# Drosophila melanogaster Isovaleryl-CoA dehydrogenase, mitochondrial (Ivd)

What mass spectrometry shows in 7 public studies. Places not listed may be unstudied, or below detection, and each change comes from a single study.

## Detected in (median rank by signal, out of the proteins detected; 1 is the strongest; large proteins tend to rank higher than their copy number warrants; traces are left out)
midgut  #820 of 1900 (2 studies, 380 to 1300)
S2R+ cells  #1700 of 4200 (1 study)
head  #2000 of 4600 (2 studies, 1900 to 2200)
testis  #3700 of 5700 (1 study)

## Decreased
salm knockdown vs wild type — indirect flight muscles of adult Drosophila melanogaster — 2.5× (n=2)